Title: LOC114674161 (Galectin), Macaca mulatta

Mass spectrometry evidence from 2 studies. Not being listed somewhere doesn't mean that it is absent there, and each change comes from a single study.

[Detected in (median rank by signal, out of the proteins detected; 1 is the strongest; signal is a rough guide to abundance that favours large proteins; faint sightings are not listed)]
  seminal plasma [no. 990 of 1600 (1 study)]

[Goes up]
  albumin-depleted amniotic fluid from pregnant rhesus macaques | gestation day 110 vs day 85 | 2.4× (n=7)
  albumin-depleted amniotic fluid from pregnant rhesus macaques | gestation day 135 vs day 85 | 3.4× (n=7)